Xenopus tropicalis ubqln4 (Ubiquilin 4)

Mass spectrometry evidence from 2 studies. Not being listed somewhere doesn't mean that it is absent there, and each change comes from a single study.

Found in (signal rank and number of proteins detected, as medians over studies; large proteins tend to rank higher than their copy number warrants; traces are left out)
embryo — rank 920 of 1900 (1 study)
toe tip with claw — rank 1000 of 2100 (1 study)
toe tip — rank 1500 of 2300 (1 study)

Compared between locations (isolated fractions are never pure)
clawed inner toe tips vs back skin, in Xenopus tropicalis: 4.7x higher (n=3)